**Dipeptidyl peptidase 4 (EC 3.4.14.5) (Dipeptidyl peptidase IV) (T-cell activation antigen CD26) (DPP4) in Cavia porcellus**

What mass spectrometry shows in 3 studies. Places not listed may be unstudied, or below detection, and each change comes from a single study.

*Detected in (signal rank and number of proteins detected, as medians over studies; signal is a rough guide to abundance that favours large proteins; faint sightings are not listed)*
* sclera; rank 570 of 6100 (1 study)
* cochlea; rank 670 of 1300 (1 study)

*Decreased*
* aortic constriction plus isoproterenol heart failure vs sham control [left ventricle free wall of guinea pig hearts]: 1.6-fold (n=4)